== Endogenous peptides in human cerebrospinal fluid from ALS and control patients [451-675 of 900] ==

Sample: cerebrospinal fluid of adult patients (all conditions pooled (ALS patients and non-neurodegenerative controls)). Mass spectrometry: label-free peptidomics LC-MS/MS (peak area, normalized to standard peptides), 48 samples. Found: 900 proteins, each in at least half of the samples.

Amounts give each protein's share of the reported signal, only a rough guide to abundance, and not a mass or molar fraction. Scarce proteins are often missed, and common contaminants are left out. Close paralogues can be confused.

DGCR2 (Integral membrane protein DGCR2/IDD) [P98153]: 11 ppm; CCL14 (C-C motif chemokine 14) [Q16627]: 11 ppm; CHID1 (Chitinase domain-containing protein 1) [Q9BWS9]: 11 ppm; CALD1 (Caldesmon) [Q05682]: 11 ppm, found in 46 of 48; SCN2B (Sodium channel regulatory subunit beta-2) [O60939]: 11 ppm, found in 44 of 48; TMEM278 (Transmembrane protein 278) [A6NKF7]: 11 ppm, found in 47 of 48; VSTM2A (V-set and transmembrane domain-containing protein 2A) [Q8TAG5]: 11 ppm, found in 47 of 48; SHISA8 (Protein shisa-8) [B8ZZ34]: 11 ppm, found in 47 of 48; NGF (Beta-nerve growth factor) [P01138]: 11 ppm.
IGLC6 (Immunoglobulin lambda constant 6) [P0CF74]: 10 ppm, found in 47 of 48; DNASE2 (Deoxyribonuclease-2-alpha) [O00115]: 10 ppm; LGALS7 (Galectin-7) [P47929]: 10 ppm; VAMP2 (Vesicle-associated membrane protein 2) [P63027]: 10 ppm; DNER (Delta and Notch-like epidermal growth factor-related receptor) [Q8NFT8]: 10 ppm; CFHR2 (Complement factor H-related protein 2) [P36980]: 10 ppm; HAVCR2 (Hepatitis A virus cellular receptor 2) [Q8TDQ0]: 10 ppm, found in 47 of 48; GFAP (Glial fibrillary acidic protein) [P14136]: 10 ppm; ATP6AP2 (Renin receptor) [O75787]: 10 ppm.
FREM2 (FRAS1-related extracellular matrix protein 2) [Q5SZK8]: 10 ppm, found in 47 of 48; ENO1 (Alpha-enolase) [P06733]: 10 ppm; CLTA (Clathrin light chain A) [P09496]: 9.9 ppm; GIP (Gastric inhibitory polypeptide) [P09681]: 9.9 ppm, found in 45 of 48; MPZ (Myelin protein P0) [P25189]: 9.8 ppm, found in 47 of 48; THBS2 (Thrombospondin-2) [P35442]: 9.8 ppm; SLC23A2 (Solute carrier family 23 member 2) [Q9UGH3]: 9.7 ppm; AHNAK (Neuroblast differentiation-associated protein AHNAK) [Q09666]: 9.7 ppm; LAMA5 (Laminin subunit alpha-5) [O15230]: 9.6 ppm.
HSPG2 (Basement membrane-specific heparan sulfate proteoglycan core protein) [P98160]: 9.5 ppm, found in 47 of 48; SEL1L (Protein sel-1 homolog 1) [Q9UBV2]: 9.5 ppm, found in 47 of 48; NLGN4Y (Neuroligin-4, Y-linked) [Q8NFZ3]: 9.4 ppm, found in 47 of 48; GABRA1 (Gamma-aminobutyric acid receptor subunit alpha-1) [P14867]: 9.4 ppm; ACTG1 (Actin, cytoplasmic 2) [P63261]: 9.3 ppm; BROX (BRO1 domain-containing protein BROX) [Q5VW32]: 9.3 ppm; OLFML3 (Olfactomedin-like protein 3) [Q9NRN5]: 9.2 ppm; LUZP2 (Leucine zipper protein 2) [Q86TE4]: 9.2 ppm; LMAN2 (Vesicular integral-membrane protein VIP36) [Q12907]: 9.2 ppm.
GALNT2 (Polypeptide N-acetylgalactosaminyltransferase 2) [Q10471]: 9.2 ppm; SDC3 (Syndecan-3) [O75056]: 9.2 ppm; PTPRD (Receptor-type tyrosine-protein phosphatase delta) [P23468]: 9.1 ppm; HCRT (Hypocretin neuropeptide precursor) [O43612]: 9.1 ppm; ITIH1 (Inter-alpha-trypsin inhibitor heavy chain H1) [P19827]: 9 ppm, found in 47 of 48; DEFB1 (Beta-defensin 1) [P60022]: 9 ppm, found in 39 of 48; HSPB1 (Heat shock protein beta-1) [P04792]: 8.9 ppm; DCN (Decorin) [P07585]: 8.8 ppm, found in 47 of 48; PRSS23 (Serine protease 23) [O95084]: 8.8 ppm.
ATP1B1 (Sodium/potassium-transporting ATPase subunit beta-1) [P05026]: 8.8 ppm; ELN (Elastin) [P15502]: 8.8 ppm; CISD1 (CDGSH iron-sulfur domain-containing protein 1) [Q9NZ45]: 8.8 ppm; CD74 (HLA class II histocompatibility antigen gamma chain) [P04233]: 8.7 ppm; NPTN (Neuroplastin) [Q9Y639]: 8.6 ppm; CRYAB (Alpha-crystallin B chain) [P02511]: 8.6 ppm; SLC1A3 (Excitatory amino acid transporter 1) [P43003]: 8.6 ppm; OMG (Oligodendrocyte-myelin glycoprotein) [P23515]: 8.5 ppm; RTN1 (Reticulon-1) [Q16799]: 8.5 ppm.
MYH11 (Myosin-11) [P35749]: 8.3 ppm, found in 47 of 48; HSPE1 (10 kDa heat shock protein, mitochondrial) [P61604]: 8.2 ppm; EDIL3 (EGF-like repeat and discoidin I-like domain-containing protein 3) [O43854]: 8.2 ppm, found in 46 of 48; RGMB (Repulsive guidance molecule B) [Q6NW40]: 8.1 ppm, found in 47 of 48; PMCH (Pro-MCH) [P20382]: 8 ppm; PACSIN1 (Protein kinase C and casein kinase substrate in neurons protein 1) [Q9BY11]: 7.9 ppm, found in 43 of 48; WSCD2 (Sialate:O-sulfotransferase 2) [Q2TBF2]: 7.8 ppm, found in 42 of 48; NLGN2 (Neuroligin-2) [Q8NFZ4]: 7.7 ppm; JAM3 (Junctional adhesion molecule C) [Q9BX67]: 7.7 ppm.
VCAN (Versican core protein) [P13611]: 7.7 ppm; CDH5 (Cadherin-5) [P33151]: 7.7 ppm; NDUFA4 (Cytochrome c oxidase subunit NDUFA4) [O00483]: 7.7 ppm, found in 43 of 48; TMEM132A (Transmembrane protein 132A) [Q24JP5]: 7.6 ppm; C1R (Complement C1r subcomponent) [P00736]: 7.6 ppm; SIRPA (Tyrosine-protein phosphatase non-receptor type substrate 1) [P78324]: 7.4 ppm; TPPP (Tubulin polymerization-promoting protein) [O94811]: 7.3 ppm, found in 45 of 48; NLGN3 (Neuroligin-3) [Q9NZ94]: 7.3 ppm; MGRN1 (E3 ubiquitin-protein ligase MGRN1) [O60291]: 7.2 ppm.
FGF5 (Fibroblast growth factor 5) [P12034]: 7.2 ppm, found in 46 of 48; B3GAT1 (Galactosylgalactosylxylosylprotein 3-beta-glucuronosyltransferase 1) [Q9P2W7]: 7.1 ppm; SERINC1 (Serine incorporator 1) [Q9NRX5]: 7.1 ppm; CHRD (Chordin) [Q9H2X0]: 7.1 ppm; TAX1BP1 (Tax1-binding protein 1) [Q86VP1]: 7.1 ppm; SAA1 (Serum amyloid A-1 protein) [P0DJI8]: 7 ppm; DSP (Desmoplakin) [P15924]: 7 ppm; PGK1 (Phosphoglycerate kinase 1) [P00558]: 6.9 ppm; SPINT2 (Kunitz-type protease inhibitor 2) [O43291]: 6.9 ppm, found in 46 of 48.
NRXN2 (Neurexin-2) [Q9P2S2]: 6.9 ppm; PRG4 (Proteoglycan 4) [Q92954]: 6.9 ppm, found in 47 of 48; AZGP1 (Zinc-alpha-2-glycoprotein) [P25311]: 6.8 ppm; PCDHGA12 (Protocadherin gamma-A12) [O60330]: 6.8 ppm; SEMA3D (Semaphorin-3D) [O95025]: 6.8 ppm, found in 47 of 48; ECM2 (Extracellular matrix protein 2) [O94769]: 6.7 ppm; CDH8 (Cadherin-8) [P55286]: 6.7 ppm; POMC (Pro-opiomelanocortin) [P01189]: 6.7 ppm; RNASE2 (Non-secretory ribonuclease) [P10153]: 6.6 ppm.
ZFPL1 (Zinc finger protein-like 1) [O95159]: 6.6 ppm; TNR (Tenascin-R) [Q92752]: 6.6 ppm; PRDX2 (Peroxiredoxin-2) [P32119]: 6.6 ppm; DMKN (Dermokine) [Q6E0U4]: 6.5 ppm; PI16 (Peptidase inhibitor 16) [Q6UXB8]: 6.3 ppm; TXN (Thioredoxin) [P10599]: 6.3 ppm, found in 43 of 48; TPST1 (Protein-tyrosine sulfotransferase 1) [O60507]: 6.3 ppm; CDH10 (Cadherin-10) [Q9Y6N8]: 6.2 ppm, found in 45 of 48; SEMA3C (Semaphorin-3C) [Q99985]: 6.2 ppm, found in 43 of 48.
LRRN1 (Leucine-rich repeat neuronal protein 1) [Q6UXK5]: 6.2 ppm; PPT1 (Palmitoyl-protein thioesterase 1) [P50897]: 6.2 ppm; FAM20C (Extracellular serine/threonine protein kinase FAM20C) [Q8IXL6]: 6.2 ppm, found in 46 of 48; CCER2 (Coiled-coil domain-containing glutamate-rich protein 2) [I3L3R5]: 6.1 ppm, found in 47 of 48; IGHV5-51 (Immunoglobulin heavy variable 5-51) [A0A0C4DH38]: 6.1 ppm, found in 44 of 48; CDH22 (Cadherin-22) [Q9UJ99]: 6.1 ppm; C1QL1 (C1q-related factor) [O75973]: 6 ppm, found in 46 of 48; ARPP19 (cAMP-regulated phosphoprotein 19) [P56211]: 6 ppm, found in 47 of 48; FMOD (Fibromodulin) [Q06828]: 5.9 ppm.
DPP6 (A-type potassium channel modulatory protein DPP6) [P42658]: 5.9 ppm, found in 46 of 48; SNAP91 (Clathrin coat assembly protein AP180) [O60641]: 5.9 ppm; CUX2 (Homeobox protein cut-like 2) [O14529]: 5.9 ppm, found in 38 of 48; BGN (Biglycan) [P21810]: 5.8 ppm; EFNA1 (Ephrin-A1) [P20827]: 5.8 ppm; TIMP2 (Metalloproteinase inhibitor 2) [P16035]: 5.8 ppm; TUBA1B (Tubulin alpha-1B chain) [P68363]: 5.8 ppm; CBR1 (Carbonyl reductase [NADPH] 1) [P16152]: 5.7 ppm; IFI6 (Interferon alpha-inducible protein 6) [P09912]: 5.7 ppm, found in 47 of 48.
AKAP5 (A-kinase anchor protein 5) [P24588]: 5.6 ppm, found in 46 of 48; LPL (Lipoprotein lipase) [P06858]: 5.5 ppm, found in 46 of 48; SPRING1 (SREBP regulating gene protein) [Q9H741]: 5.5 ppm, found in 47 of 48; EFNA5 (Ephrin-A5) [P52803]: 5.5 ppm, found in 47 of 48; MT2A (Metallothionein-2) [P02795]: 5.5 ppm; CXCL14 (C-X-C motif chemokine 14) [O95715]: 5.5 ppm; ROBO1 (Roundabout homolog 1) [Q9Y6N7]: 5.4 ppm, found in 45 of 48; CFI (Complement factor I) [P05156]: 5.4 ppm; MICU1 (Calcium uptake protein 1, mitochondrial) [Q9BPX6]: 5.4 ppm, found in 37 of 48.
ICOSLG (ICOS ligand) [O75144]: 5.4 ppm; COL3A1 (Collagen alpha-1(III) chain) [P02461]: 5.3 ppm, found in 47 of 48; FRZB (Secreted frizzled-related protein 3) [Q92765]: 5.3 ppm, found in 41 of 48; NPTX1 (Neuronal pentraxin-1) [Q15818]: 5.2 ppm; THBS1 (Thrombospondin-1) [P07996]: 5.2 ppm, found in 38 of 48; MMP14 (Matrix metalloproteinase-14) [P50281]: 5.1 ppm, found in 44 of 48; NLGN1 (Neuroligin-1) [Q8N2Q7]: 5.1 ppm, found in 47 of 48; LUM (Lumican) [P51884]: 5.1 ppm, found in 42 of 48; SEPTIN4 (Septin-4) [O43236]: 5 ppm, found in 44 of 48.
IGLC7 (Immunoglobulin lambda constant 7) [A0M8Q6]: 5 ppm, found in 46 of 48; SEMA4D (Semaphorin-4D) [Q92854]: 5 ppm, found in 43 of 48; EFEMP1 (EGF-containing fibulin-like extracellular matrix protein 1) [Q12805]: 4.9 ppm; LRG1 (Leucine-rich alpha-2-glycoprotein) [P02750]: 4.8 ppm, found in 47 of 48; PPIB (Peptidyl-prolyl cis-trans isomerase B) [P23284]: 4.8 ppm; CBLN3 (Cerebellin-3) [Q6UW01]: 4.8 ppm, found in 47 of 48; HNRNPDL (Heterogeneous nuclear ribonucleoprotein D-like) [O14979]: 4.8 ppm, found in 42 of 48; APOC3 (Apolipoprotein C-III) [P02656]: 4.8 ppm, found in 45 of 48; SHISA7 (Protein shisa-7) [A6NL88]: 4.8 ppm.
SLIT3 (Slit homolog 3 protein) [O75094]: 4.7 ppm; TENM1 (Teneurin-1) [Q9UKZ4]: 4.7 ppm, found in 45 of 48; CPZ (Carboxypeptidase Z) [Q66K79]: 4.7 ppm; ATP1A1 (Sodium/potassium-transporting ATPase subunit alpha-1) [P05023]: 4.7 ppm, found in 47 of 48; NEFH (Neurofilament heavy polypeptide) [P12036]: 4.7 ppm; AEBP1 (Adipocyte enhancer-binding protein 1) [Q8IUX7]: 4.6 ppm; ATP1A2 (Sodium/potassium-transporting ATPase subunit alpha-2) [P50993]: 4.6 ppm; LRIG2 (Leucine-rich repeats and immunoglobulin-like domains protein 2) [O94898]: 4.6 ppm; MEGF10 (Multiple epidermal growth factor-like domains protein 10) [Q96KG7]: 4.5 ppm, found in 46 of 48.
MYRF (Myelin regulatory factor) [Q9Y2G1]: 4.5 ppm; PLXNB1 (Plexin-B1) [O43157]: 4.4 ppm; CNTNAP5 (Contactin-associated protein-like 5) [Q8WYK1]: 4.4 ppm; SEZ6L (Seizure 6-like protein) [Q9BYH1]: 4.4 ppm; OSTF1 (Osteoclast-stimulating factor 1) [Q92882]: 4.4 ppm; SCAMP1 (Secretory carrier-associated membrane protein 1) [O15126]: 4.4 ppm, found in 43 of 48; WFIKKN2 (WAP, Kazal, immunoglobulin, Kunitz and NTR domain-containing protein 2) [Q8TEU8]: 4.3 ppm, found in 44 of 48; HSP90AA1 (Heat shock protein HSP 90-alpha) [P07900]: 4.3 ppm, found in 47 of 48; SULF1 (Extracellular sulfatase Sulf-1) [Q8IWU6]: 4.2 ppm, found in 46 of 48.
OPCML (Opioid-binding protein/cell adhesion molecule) [Q14982]: 4.2 ppm, found in 47 of 48; VIP (VIP peptides) [P01282]: 4.2 ppm, found in 47 of 48; FCGBP (IgGFc-binding protein) [Q9Y6R7]: 4.1 ppm; CD59 (CD59 glycoprotein) [P13987]: 4 ppm; CLEC3B (Tetranectin) [P05452]: 4 ppm, found in 37 of 48; EPAS1 (Endothelial PAS domain-containing protein 1) [Q99814]: 4 ppm, found in 46 of 48; PRCP (Lysosomal Pro-X carboxypeptidase) [P42785]: 4 ppm, found in 46 of 48; BLCAP (Apoptosis inducing factor BLCAP) [P62952]: 4 ppm; TPI1 (Triosephosphate isomerase) [P60174]: 4 ppm.
ADAMTS2 (A disintegrin and metalloproteinase with thrombospondin motifs 2) [O95450]: 3.9 ppm, found in 47 of 48; CEND1 (Cell cycle exit and neuronal differentiation protein 1) [Q8N111]: 3.9 ppm; STC1 (Stanniocalcin-1) [P52823]: 3.9 ppm; SYP (Synaptophysin) [P08247]: 3.9 ppm, found in 46 of 48; TAGLN (Transgelin) [Q01995]: 3.9 ppm, found in 47 of 48; FGFR1 (Fibroblast growth factor receptor 1) [P11362]: 3.8 ppm; PTPRG (Receptor-type tyrosine-protein phosphatase gamma) [P23470]: 3.8 ppm, found in 47 of 48; SCN3B (Sodium channel regulatory subunit beta-3) [Q9NY72]: 3.8 ppm; SYN2 (Synapsin-2) [Q92777]: 3.8 ppm, found in 47 of 48.
EPB41L2 (Band 4.1-like protein 2) [O43491]: 3.8 ppm; TMEM108 (Transmembrane protein 108) [Q6UXF1]: 3.7 ppm, found in 47 of 48; ST6GALNAC1 (Alpha-N-acetylgalactosaminide alpha-2,6-sialyltransferase 1) [Q9NSC7]: 3.7 ppm; ANGPTL1 (Angiopoietin-related protein 1) [O95841]: 3.7 ppm, found in 47 of 48; SNCB (Beta-synuclein) [Q16143]: 3.7 ppm, found in 45 of 48; NRGN (Neurogranin) [Q92686]: 3.6 ppm; NICOL1 (NELL2-interacting cell ontogeny regulator 1) [Q5BLP8]: 3.5 ppm; SUSD5 (Sushi domain-containing protein 5) [O60279]: 3.5 ppm, found in 47 of 48; DSG3 (Desmoglein-3) [P32926]: 3.5 ppm, found in 45 of 48.
PKIB (cAMP-dependent protein kinase inhibitor beta) [Q9C010]: 3.5 ppm; NARS1 (Asparagine--tRNA ligase, cytoplasmic) [O43776]: 3.4 ppm; CCDC80 (Coiled-coil domain-containing protein 80) [Q76M96]: 3.4 ppm; SPRY2 (Protein sprouty homolog 2) [O43597]: 3.3 ppm, found in 45 of 48; C11orf87 (Uncharacterized protein C11orf87) [Q6NUJ2]: 3.3 ppm; MMP2 (72 kDa type IV collagenase) [P08253]: 3.2 ppm, found in 36 of 48; DISP2 (Protein dispatched homolog 2) [A7MBM2]: 3.1 ppm; INA (Alpha-internexin) [Q16352]: 3.1 ppm, found in 47 of 48; CLPTM1 (Putative lipid scramblase CLPTM1) [O96005]: 3.1 ppm, found in 46 of 48.
H1-5 (Histone H1.5) [P16401]: 3.1 ppm, found in 44 of 48; PKM (Pyruvate kinase PKM) [P14618]: 3.1 ppm, found in 44 of 48; HLA-E (HLA class I histocompatibility antigen, alpha chain E) [P13747]: 3.1 ppm, found in 29 of 48; AXL (Tyrosine-protein kinase receptor UFO) [P30530]: 3 ppm, found in 47 of 48; GNPTG (N-acetylglucosamine-1-phosphotransferase subunit gamma) [Q9UJJ9]: 3 ppm; MUSTN1 (Musculoskeletal embryonic nuclear protein 1) [Q8IVN3]: 2.9 ppm, found in 42 of 48; HINT1 (Adenosine 5'-monophosphoramidase HINT1) [P49773]: 2.9 ppm, found in 47 of 48; RPL5 (Large ribosomal subunit protein uL18) [P46777]: 2.9 ppm, found in 41 of 48; YWHAB (14-3-3 protein beta/alpha) [P31946]: 2.9 ppm, found in 47 of 48.
ATF6B (Cyclic AMP-dependent transcription factor ATF-6 beta) [Q99941]: 2.9 ppm, found in 43 of 48; BMP8A (Bone morphogenetic protein 8A) [Q7Z5Y6]: 2.8 ppm, found in 38 of 48; MIA (Melanoma-derived growth regulatory protein) [Q16674]: 2.8 ppm, found in 47 of 48; HSPA8 (Heat shock cognate 71 kDa protein) [P11142]: 2.7 ppm; GNAS (Neuroendocrine secretory protein 55) [O95467]: 2.6 ppm; PEA15 (Astrocytic phosphoprotein PEA-15) [Q15121]: 2.6 ppm, found in 46 of 48; GALNT10 (Polypeptide N-acetylgalactosaminyltransferase 10) [Q86SR1]: 2.6 ppm; HNRNPA1 (Heterogeneous nuclear ribonucleoprotein A1) [P09651]: 2.6 ppm; SHISA5 (Protein shisa-5) [Q8N114]: 2.5 ppm, found in 40 of 48.
DCHS1 (Protocadherin-16) [Q96JQ0]: 2.5 ppm, found in 47 of 48; C17orf58 (UPF0450 protein C17orf58) [Q2M2W7]: 2.5 ppm, found in 40 of 48; HNRNPA3 (Heterogeneous nuclear ribonucleoprotein A3) [P51991]: 2.5 ppm, found in 47 of 48; GANAB (Neutral alpha-glucosidase AB) [Q14697]: 2.5 ppm, found in 47 of 48; PODXL2 (Podocalyxin-like protein 2) [Q9NZ53]: 2.4 ppm, found in 46 of 48; COL6A1 (Collagen alpha-1(VI) chain) [P12109]: 2.4 ppm, found in 45 of 48; RPL4 (Large ribosomal subunit protein uL4) [P36578]: 2.4 ppm, found in 47 of 48; UBE2L3 (Ubiquitin-conjugating enzyme E2 L3) [P68036]: 2.4 ppm; GHRL (Appetite-regulating hormone) [Q9UBU3]: 2.3 ppm, found in 43 of 48.